## Pseudomonas aeruginosa PA3356 GS catalytic domain-containing protein

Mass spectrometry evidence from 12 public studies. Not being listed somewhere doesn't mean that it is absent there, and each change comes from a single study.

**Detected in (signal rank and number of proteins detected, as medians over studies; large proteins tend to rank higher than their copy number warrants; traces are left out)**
* cultured cells  #880 of 2800 (9 studies, middle half 470 to 1100)
* cultured cells (Pseudomonas aeruginosa with Pseudomonas phage phiKZ)  #1500 of 3000 (2 studies, 1200 to 1800)
* cultured cells (Pseudomonas aeruginosa with Pseudomonas phage WCHPA-P1)  #1800 of 3400 (1 study)

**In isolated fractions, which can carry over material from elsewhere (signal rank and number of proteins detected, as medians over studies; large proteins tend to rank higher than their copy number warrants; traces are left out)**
* cultured cells, extracellular vesicles  #340 of 1800 (1 study)

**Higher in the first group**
* oxaborole-resistant mutant 11 vs wild type, in Pseudomonas aeruginosa cultured in LB medium to early stationary phase: 1.6× (n=4)